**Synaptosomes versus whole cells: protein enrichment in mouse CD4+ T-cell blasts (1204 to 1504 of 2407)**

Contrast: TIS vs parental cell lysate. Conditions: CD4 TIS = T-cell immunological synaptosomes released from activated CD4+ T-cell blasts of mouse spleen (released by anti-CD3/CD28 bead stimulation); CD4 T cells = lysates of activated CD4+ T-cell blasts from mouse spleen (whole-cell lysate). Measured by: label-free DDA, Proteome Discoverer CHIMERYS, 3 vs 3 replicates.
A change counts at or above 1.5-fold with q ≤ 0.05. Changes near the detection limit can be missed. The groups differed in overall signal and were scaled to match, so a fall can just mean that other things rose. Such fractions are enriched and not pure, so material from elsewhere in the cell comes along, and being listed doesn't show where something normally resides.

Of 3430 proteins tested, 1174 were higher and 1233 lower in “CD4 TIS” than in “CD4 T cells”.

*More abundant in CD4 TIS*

| gene | accession | protein | fold change |
| --- | --- | --- | --- |
| Vamp2 | P63044 | Vesicle-associated membrane protein 2 | 9.9× |
| Vsir | Q9D659 | V-type immunoglobulin domain-containing suppressor of T-cell activation | 9.8× |
| Mapk14 | P47811 | Mitogen-activated protein kinase 14 | 9.8× |
| Stxbp2 | Q64324 | Syntaxin-binding protein 2 | 9.8× |
| Smyd2 | Q8R5A0 | N-lysine methyltransferase SMYD2 | 9.8× |
| Pdcd6ip | Q9WU78 | Programmed cell death 6-interacting protein | 9.6× |
| Ndrg1 | Q62433 | Protein NDRG1 | 9.6× |
| Fmnl1 | Q9JL26 | Formin-like protein 1 | 9.6× |
| Vma12 | Q5SYH2 | Vacuolar ATPase assembly protein VMA12 | 9.5× |
| Rab14 | Q91V41 | Ras-related protein Rab-14 | 9.5× |
| Mob2 | Q8VI63 | MOB kinase activator 2 | 9.4× |
| Rbm5 | Q91YE7 | RNA-binding protein 5 | 9.3× |
| St14 | P56677 | Suppressor of tumorigenicity 14 protein homolog | 9.3× |
| Riok1 | Q922Q2 | Serine/threonine-protein kinase RIO1 | 9.3× |
| Snx9 | Q91VH2 | Sorting nexin-9 | 9.3× |
| Mtmr1 | Q9Z2C4 | Phosphatidylinositol-3-phosphate phosphatase MTMR1 | 9.3× |
| Racgap1 | Q9WVM1 | Rac GTPase-activating protein 1 | 9.2× |
| Mob1b | Q8BPB0 | MOB kinase activator 1B | 9.2× |
| Sptlc1 | O35704 | Serine palmitoyltransferase 1 | 9.2× |
| Actr2 | P61161 | Actin-related protein 2 | 9.2× |
| Fam107b | Q3TGF2 | Protein FAM107B | 9.1× |
| Efhd2 | Q9D8Y0 | EF-hand domain-containing protein D2 | 9.1× |
| Taf2 | Q8C176 | Transcription initiation factor TFIID subunit 2 | 9.1× |
| Pdcd10 | Q8VE70 | Programmed cell death protein 10 | 9.1× |
| Cd244 | Q07763 | Natural killer cell receptor 2B4 | 9× |
| Prkcq | Q02111 | Protein kinase C theta type | 9× |
| Lrrc8a | Q80WG5 | Volume-regulated anion channel subunit LRRC8A | 9× |
| Vamp8 | O70404 | Vesicle-associated membrane protein 8 | 9× |
| Actn4 | P57780 | Alpha-actinin-4 | 9× |
| Rpl32 | P62911 | Large ribosomal subunit protein eL32 | 9× |
| Dhx34 | Q9DBV3 | Probable ATP-dependent RNA helicase DHX34 | 9× |
| Pip4k2c | Q91XU3 | Phosphatidylinositol 5-phosphate 4-kinase type-2 gamma | 8.9× |
| Carmil2 | Q3V3V9 | Capping protein, Arp2/3 and myosin-I linker protein 2 | 8.9× |
| Rbm45 | Q8BHN5 | RNA-binding protein 45 | 8.9× |
| Treml2 | Q2LA85 | Trem-like transcript 2 protein | 8.8× |
| Rac1 | P63001 | Ras-related C3 botulinum toxin substrate 1 | 8.8× |
| Rasa2 | P58069 | Ras GTPase-activating protein 2 | 8.8× |
| Slc2a1 | P17809 | Solute carrier family 2, facilitated glucose transporter member 1 | 8.8× |
| Tnik | P83510 | Traf2 and NCK-interacting protein kinase | 8.8× |
| Ipcef1 | Q5DU31 | Interactor protein for cytohesin exchange factors 1 | 8.7× |
| Sipa1 | P46062 | Signal-induced proliferation-associated protein 1 | 8.7× |
| Plscr3 | Q9JIZ9 | Phospholipid scramblase 3 | 8.7× |
| Limd2 | Q8BGB5 | LIM domain-containing protein 2 | 8.7× |
| Card11 | Q8CIS0 | Caspase recruitment domain-containing protein 11 | 8.7× |
| Cblb | Q3TTA7 | E3 ubiquitin-protein ligase CBL-B | 8.6× |
| Arpc5 | Q9CPW4 | Actin-related protein 2/3 complex subunit 5 | 8.6× |
| Anxa4 | P97429 | Annexin A4 | 8.6× |
| Mitd1 | Q8VDV8 | MIT domain-containing protein 1 | 8.6× |
| Rac2 | Q05144 | Ras-related C3 botulinum toxin substrate 2 | 8.6× |
| Ldlr | P35951 | Low-density lipoprotein receptor | 8.6× |
| Kpna6 | O35345 | Importin subunit alpha-7 | 8.6× |
| Scarb1 | Q61009 | Scavenger receptor class B member 1 | 8.6× |
| Dhx30 | Q99PU8 | ATP-dependent RNA helicase DHX30 | 8.5× |
| Map4k1 | P70218 | Mitogen-activated protein kinase kinase kinase kinase 1 | 8.5× |
| Arpc5l | Q9D898 | Actin-related protein 2/3 complex subunit 5-like protein | 8.4× |
| Il10rb | Q61190 | Interleukin-10 receptor subunit beta | 8.4× |
| Nsdhl | Q9R1J0 | Sterol-4-alpha-carboxylate 3-dehydrogenase, decarboxylating | 8.4× |
| Eps8 | Q08509 | Epidermal growth factor receptor kinase substrate 8 | 8.4× |
| Panx1 | Q9JIP4 | Pannexin-1 | 8.4× |
| Cmtm7 | Q9ESD6 | CKLF-like MARVEL transmembrane domain-containing protein 7 | 8.3× |
| Rasal3 | Q8C2K5 | RAS protein activator like-3 | 8.3× |
| Stk26 | Q99JT2 | Serine/threonine-protein kinase 26 | 8.3× |
| Dock9 | Q8BIK4 | Dedicator of cytokinesis protein 9 | 8.2× |
| Shoc2 | O88520 | Leucine-rich repeat protein SHOC-2 | 8.2× |
| Il16 | O54824 | Pro-interleukin-16 | 8.1× |
| Stxbp6 | Q8R3T5 | Syntaxin-binding protein 6 | 8.1× |
| Slc7a1 | Q09143 | High affinity cationic amino acid transporter 1 | 8.1× |
| Commd3 | Q63829 | COMM domain-containing protein 3 | 8.1× |
| Tgm2 | P21981 | Protein-glutamine gamma-glutamyltransferase 2 | 8.1× |
| Heg1 | E9Q7X6 | Protein HEG homolog 1 | 8.1× |
| Setd1a | E9PYH6 | Histone-lysine N-methyltransferase SETD1A | 8.1× |
| Tcf20 | Q9EPQ8 | Transcription factor 20 | 8× |
| Coro1c | Q9WUM4 | Coronin-1C | 8× |
| Stk24 | Q99KH8 | Serine/threonine-protein kinase 24 | 7.9× |
| Arpc4 | P59999 | Actin-related protein 2/3 complex subunit 4 | 7.9× |
| Abi3 | Q8BYZ1 | ABI gene family member 3 | 7.9× |
| Rhoa | Q9QUI0 | Transforming protein RhoA | 7.9× |
| Rabep2 | Q91WG2 | Rab GTPase-binding effector protein 2 | 7.8× |
| Arrb1 | Q8BWG8 | Beta-arrestin-1 | 7.7× |
| Tbca | P48428 | Tubulin-specific chaperone A | 7.7× |
| Sypl1 | O09117 | Synaptophysin-like protein 1 | 7.7× |
| Myo1f | P70248 | Unconventional myosin-If | 7.6× |
| Il2rb | P16297 | Interleukin-2 receptor subunit beta | 7.6× |
| Rab5c | P35278 | Ras-related protein Rab-5C | 7.5× |
| Inpp5d | Q9ES52 | Phosphatidylinositol 3,4,5-trisphosphate 5-phosphatase 1 | 7.5× |
| Thg1l | Q9CY52 | Probable tRNA(His) guanylyltransferase | 7.5× |
| Enah | Q03173 | Protein enabled homolog | 7.5× |
| Tnfaip8 | Q921Z5 | Tumor necrosis factor alpha-induced protein 8 | 7.4× |
| Gtf3c1 | Q8K284 | General transcription factor 3C polypeptide 1 | 7.4× |
| Actb | P60710 | Actin, cytoplasmic 1 | 7.4× |
| Mpp1 | P70290 | 55 kDa erythrocyte membrane protein | 7.3× |
| Stk38 | Q91VJ4 | Serine/threonine-protein kinase 38 | 7.3× |
| Serinc1 | Q9QZI8 | Serine incorporator 1 | 7.3× |
| Iqgap1 | Q9JKF1 | Ras GTPase-activating-like protein IQGAP1 | 7.3× |
| Il3ra | P26952 | Interleukin-3 receptor subunit alpha | 7.3× |
| Ilk | O55222 | Scaffold protein ILK | 7.3× |
| Rictor | Q6QI06 | Rapamycin-insensitive companion of mTOR | 7.2× |
| Gzma | P11032 | Granzyme A | 7.2× |
| Lrch3 | Q8BVU0 | DISP complex protein LRCH3 | 7.2× |
| Psd4 | Q8BLR5 | PH and SEC7 domain-containing protein 4 | 7.1× |
| Cotl1 | Q9CQI6 | Coactosin-like protein | 7.1× |
| Capzb | P47757 | F-actin-capping protein subunit beta | 7× |
| Rgs14 | P97492 | Regulator of G-protein signaling 14 | 6.9× |
| Espl1 | P60330 | Separin | 6.9× |
| Diaph3 | Q9Z207 | Protein diaphanous homolog 3 | 6.9× |
| Arf5 | P84084 | ADP-ribosylation factor 5 | 6.8× |
| Abca7 | Q91V24 | ATP-binding cassette sub-family A member 7 | 6.8× |
| Twf2 | Q9Z0P5 | Twinfilin-2 | 6.8× |
| Coro1b | Q9WUM3 | Coronin-1B | 6.8× |
| Cdc40 | Q9DC48 | Pre-mRNA-processing factor 17 | 6.8× |
| Trappc13 | Q3TIR1 | Trafficking protein particle complex subunit 13 | 6.8× |
| Cep55 | Q8BT07 | Centrosomal protein of 55 kDa | 6.7× |
| Traf7 | Q922B6 | E3 ubiquitin-protein ligase TRAF7 | 6.7× |
| Actn1 | Q7TPR4 | Alpha-actinin-1 | 6.7× |
| Rgs10 | Q9CQE5 | Regulator of G-protein signaling 10 | 6.7× |
| Gmfg | Q9ERL7 | Glia maturation factor gamma | 6.7× |
| Hira | Q61666 | Protein HIRA | 6.6× |
| Pstpip1 | P97814 | Proline-serine-threonine phosphatase-interacting protein 1 | 6.6× |
| Gbf1 | Q6DFZ1 | Golgi-specific brefeldin A-resistance guanine nucleotide exchange factor 1 | 6.6× |
| Brk1 | Q91VR8 | Protein BRICK1 | 6.6× |
| Nptn | P97300 | Neuroplastin | 6.6× |
| F2rl1 | P55086 | Proteinase-activated receptor 2 | 6.6× |
| Cpne3 | Q8BT60 | Copine-3 | 6.5× |
| Myo5b | P21271 | Unconventional myosin-Vb | 6.5× |
| Itgb7 | P26011 | Integrin beta-7 | 6.5× |
| Pip4k2b | Q80XI4 | Phosphatidylinositol 5-phosphate 4-kinase type-2 beta | 6.5× |
| Dock2 | Q8C3J5 | Dedicator of cytokinesis protein 2 | 6.5× |
| Nipsnap2 | O55126 | Protein NipSnap homolog 2 | 6.5× |
| Arf1 | P84078 | ADP-ribosylation factor 1 | 6.5× |
| Tmem134 | Q8R0J4 | Transmembrane protein 134 | 6.4× |
| Slc9a9 | Q8BZ00 | Sodium/hydrogen exchanger 9 | 6.4× |
| Fermt3 | Q8K1B8 | Fermitin family homolog 3 | 6.4× |
| Arxes2 | C0HK80 | Adipocyte-related X-chromosome expressed sequence 2 | 6.4× |
| Pkn1 | P70268 | Serine/threonine-protein kinase N1 | 6.4× |
| Ube2v1 | Q9CZY3 | Ubiquitin-conjugating enzyme E2 variant 1 | 6.4× |
| Crk | Q64010 | Adapter molecule crk | 6.3× |
| Gne | Q91WG8 | Bifunctional UDP-N-acetylglucosamine 2-epimerase/N-acetylmannosamine kinase | 6.3× |
| Kctd3 | Q8BFX3 | BTB/POZ domain-containing protein KCTD3 | 6.3× |
| Vps4a | Q8VEJ9 | Vacuolar protein sorting-associated protein 4A | 6.3× |
| Coro1a | O89053 | Coronin-1A | 6.3× |
| Ldb1 | P70662 | LIM domain-binding protein 1 | 6.2× |
| Gmip | Q6PGG2 | GEM-interacting protein | 6.2× |
| Cytip | Q91VY6 | Cytohesin-interacting protein | 6.2× |
| Snx17 | Q8BVL3 | Sorting nexin-17 | 6.1× |
| Flna | Q8BTM8 | Filamin-A | 6.1× |
| Map3k7 | Q62073 | Mitogen-activated protein kinase kinase kinase 7 | 6.1× |
| Anxa11 | P97384 | Annexin A11 | 6.1× |
| Cand2 | Q6ZQ73 | Cullin-associated NEDD8-dissociated protein 2 | 6× |
| Pitpnm1 | O35954 | Membrane-associated phosphatidylinositol transfer protein 1 | 6× |
| Stat4 | P42228 | Signal transducer and activator of transcription 4 | 6× |
| Abhd17a | Q99JW1 | Alpha/beta hydrolase domain-containing protein 17A | 6× |

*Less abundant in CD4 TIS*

| gene name | accession | protein name | fold change |
| --- | --- | --- | --- |
| Cops5 | O35864 | COP9 signalosome complex subunit 5 | 5.2× |
| Adk | P55264 | Adenosine kinase | 5.2× |
| Cybc1 | Q3TYS2 | Cytochrome b-245 chaperone 1 | 5.2× |
| Lsm3 | P62311 | U6 snRNA-associated Sm-like protein LSm3 | 5.2× |
| Anp32a | O35381 | Acidic leucine-rich nuclear phosphoprotein 32 family member A | 5.1× |
| Vapa | Q9WV55 | Vesicle-associated membrane protein-associated protein A | 5.1× |
| Csde1 | Q91W50 | Cold shock domain-containing protein E1 | 5.1× |
| Rfc2 | Q9WUK4 | Replication factor C subunit 2 | 5.1× |
| Spcs3 | Q6ZWQ7 | Signal peptidase complex subunit 3 | 5.1× |
| Rpn2 | Q9DBG6 | Dolichyl-diphosphooligosaccharide--protein glycosyltransferase subunit 2 | 5.1× |
| Fam98b | Q80VD1 | Protein FAM98B | 5.1× |
| Eif3g | Q9Z1D1 | Eukaryotic translation initiation factor 3 subunit G | 5× |
| Fbl | P35550 | rRNA 2'-O-methyltransferase fibrillarin | 5× |
| Znf207 | Q9JMD0 | BUB3-interacting and GLEBS motif-containing protein ZNF207 | 5× |
| Rpl31 | P62900 | Large ribosomal subunit protein eL31 | 5× |
| Prpf6 | Q91YR7 | Pre-mRNA-processing factor 6 | 5× |
| Nucb1 | Q02819 | Nucleobindin-1 | 5× |
| Kif2c | Q922S8 | Kinesin-like protein KIF2C | 5× |
| Nap1l4 | Q78ZA7 | Nucleosome assembly protein 1-like 4 | 5× |
| Srsf1 | Q6PDM2 | Serine/arginine-rich splicing factor 1 | 5× |
| Prpf3 | Q922U1 | U4/U6 small nuclear ribonucleoprotein Prp3 | 5× |
| Rbbp7 | Q60973 | Histone-binding protein RBBP7 | 5× |
| Dctn2 | Q99KJ8 | Dynactin subunit 2 | 5× |
| Rps14 | P62264 | Small ribosomal subunit protein uS11 | 5× |
| Cyb5a | P56395 | Cytochrome b5 | 5× |
| Kdm2a | P59997 | Lysine-specific demethylase 2A | 4.9× |
| Hsd17b12 | O70503 | Very-long-chain 3-oxoacyl-CoA reductase | 4.9× |
| H3c1 | P68433 | Histone H3.1 | 4.9× |
| Dcaf8 | Q8N7N5 | DDB1- and CUL4-associated factor 8 | 4.9× |
| Srsf3 | P84104 | Serine/arginine-rich splicing factor 3 | 4.9× |
| Dhx9 | O70133 | ATP-dependent RNA helicase A | 4.9× |
| Wdr82 | Q8BFQ4 | WD repeat-containing protein 82 | 4.9× |
| Dazap1 | Q9JII5 | DAZ-associated protein 1 | 4.9× |
| Actr1a | P61164 | Alpha-centractin | 4.9× |
| Ptbp1 | P17225 | Polypyrimidine tract-binding protein 1 | 4.9× |
| Nop14 | Q8R3N1 | Nucleolar protein 14 | 4.9× |
| Rack1 | P68040 | Small ribosomal subunit protein RACK1 | 4.8× |
| Cdipt | Q8VDP6 | CDP-diacylglycerol--inositol 3-phosphatidyltransferase | 4.8× |
| Rnf40 | Q3U319 | E3 ubiquitin-protein ligase BRE1B | 4.8× |
| Raver1 | Q9CW46 | Ribonucleoprotein PTB-binding 1 | 4.8× |
| Tsfm | Q9CZR8 | Elongation factor Ts, mitochondrial | 4.8× |
| Acaa1a | Q921H8 | 3-ketoacyl-CoA thiolase A, peroxisomal | 4.8× |
| Mrps30 | Q9D0G0 | Large ribosomal subunit protein mL65 | 4.8× |
| Gar1 | Q9CY66 | H/ACA ribonucleoprotein complex subunit 1 | 4.8× |
| Pfas | Q5SUR0 | Phosphoribosylformylglycinamidine synthase | 4.8× |
| Supt5h | O55201 | Transcription elongation factor SPT5 | 4.8× |
| Umps | P13439 | Uridine 5'-monophosphate synthase | 4.7× |
| Pdha1 | P35486 | Pyruvate dehydrogenase E1 component subunit alpha, somatic form, mitochondrial | 4.7× |
| Cebpz | P53569 | CCAAT/enhancer-binding protein zeta | 4.7× |
| Pgm2 | Q7TSV4 | Phosphopentomutase | 4.7× |
| Dnmt3a | O88508 | DNA (cytosine-5)-methyltransferase 3A | 4.7× |
| Rpl10a | P53026 | Large ribosomal subunit protein uL1 | 4.7× |
| Srsf7 | Q8BL97 | Serine/arginine-rich splicing factor 7 | 4.7× |
| Dlst | Q9D2G2 | Dihydrolipoyllysine-residue succinyltransferase component of 2-oxoglutarate dehydrogenase complex, mitochondrial | 4.7× |
| Prpf38a | Q4FK66 | Pre-mRNA-splicing factor 38A | 4.6× |
| Uhrf1 | Q8VDF2 | E3 ubiquitin-protein ligase UHRF1 | 4.6× |
| Eif3j2 | Q66JS6 | Eukaryotic translation initiation factor 3 subunit J-B | 4.6× |
| Parp9 | Q8CAS9 | Protein mono-ADP-ribosyltransferase PARP9 | 4.6× |
| Qars1 | Q8BML9 | Glutamine--tRNA ligase | 4.6× |
| Psmd11 | Q8BG32 | 26S proteasome non-ATPase regulatory subunit 11 | 4.6× |
| Gys1 | Q9Z1E4 | Glycogen [starch] synthase, muscle | 4.6× |
| Ppme1 | Q8BVQ5 | Protein phosphatase methylesterase 1 | 4.5× |
| Carm1 | Q9WVG6 | Histone-arginine methyltransferase CARM1 | 4.5× |
| Atad1 | Q9D5T0 | Outer mitochondrial transmembrane helix translocase | 4.5× |
| Metap1 | Q8BP48 | Methionine aminopeptidase 1 | 4.5× |
| Prdx4 | O08807 | Peroxiredoxin-4 | 4.5× |
| Eif3c | Q8R1B4 | Eukaryotic translation initiation factor 3 subunit C | 4.5× |
| Gnl3 | Q8CI11 | Guanine nucleotide-binding protein-like 3 | 4.4× |
| Cyp51a1 | Q8K0C4 | Lanosterol 14-alpha demethylase | 4.4× |
| Yme1l1 | O88967 | ATP-dependent zinc metalloprotease YME1L1 | 4.4× |
| Bub3 | Q9WVA3 | Mitotic checkpoint protein BUB3 | 4.4× |
| Rpl23 | P62830 | Large ribosomal subunit protein uL14 | 4.4× |
| Fis1 | Q9CQ92 | Mitochondrial fission 1 protein | 4.4× |
| Ndufs1 | Q91VD9 | NADH-ubiquinone oxidoreductase 75 kDa subunit, mitochondrial | 4.4× |
| Mcm2 | P97310 | DNA replication licensing factor MCM2 | 4.4× |
| Eefsec | Q9JHW4 | Selenocysteine-specific elongation factor | 4.3× |
| Srsf2 | Q62093 | Serine/arginine-rich splicing factor 2 | 4.3× |
| Ecpas | Q6PDI5 | Proteasome adapter and scaffold protein ECM29 | 4.3× |
| Elob | P62869 | Elongin-B | 4.3× |
| Bdh1 | Q80XN0 | D-beta-hydroxybutyrate dehydrogenase, mitochondrial | 4.3× |
| Vdac3 | Q60931 | Non-selective voltage-gated ion channel VDAC3 | 4.3× |
| Polr1a | O35134 | DNA-directed RNA polymerase I subunit RPA1 | 4.3× |
| Prps2 | Q9CS42 | Ribose-phosphate pyrophosphokinase 2 | 4.3× |
| Rrp12 | Q6P5B0 | RRP12-like protein | 4.3× |
| Ruvbl1 | P60122 | RuvB-like 1 | 4.3× |
| Pdia6 | Q922R8 | Protein disulfide-isomerase A6 | 4.3× |
| Ndufa10 | Q99LC3 | NADH dehydrogenase [ubiquinone] 1 alpha subcomplex subunit 10, mitochondrial | 4.2× |
| Rae1 | Q8C570 | mRNA export factor | 4.2× |
| Pmpcb | Q9CXT8 | Mitochondrial-processing peptidase subunit beta | 4.2× |
| Pus7 | Q91VU7 | Pseudouridylate synthase 7 homolog | 4.2× |
| Map1s | Q8C052 | Microtubule-associated protein 1S | 4.2× |
| Cryl1 | Q99KP3 | Lambda-crystallin homolog | 4.2× |
| Rps5 | P97461 | Small ribosomal subunit protein uS7 | 4.2× |
| Psmc6 | P62334 | 26S proteasome regulatory subunit 10B | 4.2× |
| Uqcrc1 | Q9CZ13 | Cytochrome b-c1 complex subunit 1, mitochondrial | 4.2× |
| Lsm12 | Q9D0R8 | Protein LSM12 | 4.2× |
| Tap1 | P21958 | Antigen peptide transporter 1 | 4.2× |
| Ddx20 | Q9JJY4 | Probable ATP-dependent RNA helicase DDX20 | 4.1× |
| Atp5pd | Q9DCX2 | ATP synthase peripheral stalk subunit d, mitochondrial | 4.1× |
| Dut | Q9CQ43 | Deoxyuridine 5'-triphosphate nucleotidohydrolase | 4.1× |
| Enoph1 | Q8BGB7 | Enolase-phosphatase E1 | 4.1× |
| Cept1 | Q8BGS7 | Choline/ethanolaminephosphotransferase 1 | 4.1× |
| Rpsa | P14206 | Small ribosomal subunit protein uS2 | 4.1× |
| Psmb3 | Q9R1P1 | Proteasome subunit beta type-3 | 4.1× |
| Copg2 | Q9QXK3 | Coatomer subunit gamma-2 | 4.1× |
| Emg1 | O35130 | Ribosomal RNA small subunit methyltransferase NEP1 | 4.1× |
| G3bp2 | P97379 | Ras GTPase-activating protein-binding protein 2 | 4.1× |
| Mcm5 | P49718 | DNA replication licensing factor MCM5 | 4.1× |
| Rpl22 | P67984 | Large ribosomal subunit protein eL22 | 4× |
| Ddt | O35215 | D-dopachrome decarboxylase | 4× |
| Pola2 | P33611 | DNA polymerase alpha subunit B | 4× |
| Mgat2 | Q921V5 | Alpha-1,6-mannosyl-glycoprotein 2-beta-N-acetylglucosaminyltransferase | 4× |
| Armc10 | Q9D0L7 | Armadillo repeat-containing protein 10 | 4× |
| Pgp | Q8CHP8 | Glycerol-3-phosphate phosphatase | 4× |
| Rrp1b | Q91YK2 | Ribosomal RNA processing protein 1 homolog B | 4× |
| Cyb5b | Q9CQX2 | Cytochrome b5 type B | 4× |
| Gmps | Q3THK7 | GMP synthase [glutamine-hydrolyzing] | 3.9× |
| Eif2s2 | Q99L45 | Eukaryotic translation initiation factor 2 subunit 2 | 3.9× |
| Mki67 | E9PVX6 | Proliferation marker protein Ki-67 | 3.9× |
| Nmi | O35309 | N-myc-interactor | 3.9× |
| Prpf40a | Q9R1C7 | Pre-mRNA-processing factor 40 homolog A | 3.9× |
| Kdm1a | Q6ZQ88 | Lysine-specific histone demethylase 1A | 3.9× |
| Eif2b4 | Q61749 | Translation initiation factor eIF2B subunit delta | 3.9× |
| Pabpc1 | P29341 | Polyadenylate-binding protein 1 | 3.9× |
| Xpot | Q9CRT8 | Exportin-T | 3.9× |
| Fkbp3 | Q62446 | Peptidyl-prolyl cis-trans isomerase FKBP3 | 3.9× |
| Exosc2 | Q8VBV3 | Exosome complex component RRP4 | 3.9× |
| Tsn | Q62348 | Translin | 3.9× |
| Snrpd1 | P62315 | Small nuclear ribonucleoprotein Sm D1 | 3.9× |
| Rpl9 | P51410 | Large ribosomal subunit protein uL6 | 3.9× |
| Rdh11 | Q9QYF1 | Retinol dehydrogenase 11 | 3.9× |
| Ppwd1 | Q8CEC6 | Peptidylprolyl isomerase domain and WD repeat-containing protein 1 | 3.9× |
| Samhd1 | Q60710 | Deoxynucleoside triphosphate triphosphohydrolase SAMHD1 | 3.8× |
| Lss | Q8BLN5 | Lanosterol synthase | 3.8× |
| Lars1 | Q8BMJ2 | Leucine--tRNA ligase, cytoplasmic | 3.8× |
| Ncapd2 | Q8K2Z4 | Condensin complex subunit 1 | 3.8× |
| Sap18 | O55128 | Histone deacetylase complex subunit SAP18 | 3.8× |
| Cert1 | Q9EQG9 | Ceramide transfer protein | 3.8× |
| Aurkb | O70126 | Aurora kinase B | 3.8× |
| Crnkl1 | P63154 | Crooked neck-like protein 1 | 3.8× |
| Ftsj3 | Q9DBE9 | pre-rRNA 2'-O-ribose RNA methyltransferase FTSJ3 | 3.8× |
| Mta2 | Q9R190 | Metastasis-associated protein MTA2 | 3.8× |
| Rps15a | P62245 | Small ribosomal subunit protein uS8 | 3.8× |
| Nap1l1 | P28656 | Nucleosome assembly protein 1-like 1 | 3.8× |
| Ddb1 | Q3U1J4 | DNA damage-binding protein 1 | 3.8× |
| Atl3 | Q91YH5 | Atlastin-3 | 3.8× |
| Pds5b | Q4VA53 | Sister chromatid cohesion protein PDS5 homolog B | 3.8× |
| Sfpq | Q8VIJ6 | Splicing factor, proline- and glutamine-rich | 3.8× |
| Cops6 | O88545 | COP9 signalosome complex subunit 6 | 3.8× |
| Taldo1 | Q93092 | Transaldolase | 3.7× |